## CGGBP1 – CGG triplet repeat binding protein 1, Chlorocebus sabaeus

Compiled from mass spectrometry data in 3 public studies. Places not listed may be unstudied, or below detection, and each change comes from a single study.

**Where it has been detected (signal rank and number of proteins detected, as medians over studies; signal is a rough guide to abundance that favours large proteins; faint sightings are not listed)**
Vero E6 cells (Chlorocebus sabaeus with Severe acute respiratory syndrome coronavirus 2) [#2600 of 4300 (1 study)]
Vero E6 cells [#3300 of 5100 (2 studies, 2600 to 4000)]
COS-7 cells [#4200 of 7900 (1 study)]

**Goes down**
Vero E6 African green monkey kidney cells | SARS-CoV-2 infection (24 h) vs mock | 1.3-fold (n=3)